**ISCU – NIF system FeS cluster assembly NifU N-terminal domain-containing protein, Felis catus**

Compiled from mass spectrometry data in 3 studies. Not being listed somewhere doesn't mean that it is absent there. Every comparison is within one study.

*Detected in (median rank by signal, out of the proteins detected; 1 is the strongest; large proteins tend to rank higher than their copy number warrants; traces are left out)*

brain [rank 820 of 1300 (1 study)]
renal medulla [rank 1200 of 2400 (1 study)]
oocytes [rank 1700 of 3200 (1 study)]
renal cortex [rank 1700 of 2600 (1 study)]